Felis catus ADD1 Class II aldolase/adducin N-terminal domain-containing protein

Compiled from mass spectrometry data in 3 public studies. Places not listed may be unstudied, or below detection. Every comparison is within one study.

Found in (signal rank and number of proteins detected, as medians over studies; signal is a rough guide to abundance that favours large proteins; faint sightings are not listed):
connective tissue | no. 240 of 1800 (1 study)
brain | no. 230 of 1300 (1 study)
renal cortex | no. 750 of 2600 (1 study)
skeletal muscle | no. 820 of 2100 (1 study)
renal medulla | no. 940 of 2400 (1 study)